# Rhodotorula toruloides RHTO_01070, Ribonucleoside-diphosphate reductase subunit M2

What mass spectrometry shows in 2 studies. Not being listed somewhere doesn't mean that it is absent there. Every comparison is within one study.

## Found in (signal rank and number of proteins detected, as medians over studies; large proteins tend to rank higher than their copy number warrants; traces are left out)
* cultured cells: no. 1700 of 3000 (2 studies, 1700 to 1800)

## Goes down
* Rhodotorula toruloides CBS 14 cells grown in batch bioreactor cultures under nitrogen limitation; xylose vs glucose as sole carbon source: 1.9x (n=3)
* Rhodotorula toruloides cells grown on xylose in batch bioreactors; 120 h stationary phase vs 48 h exponential phase: 5.2x (n=3)
* Rhodotorula toruloides cells grown on xylose in batch bioreactors; 168 h late stationary phase vs 48 h exponential phase: 1.9x (n=3)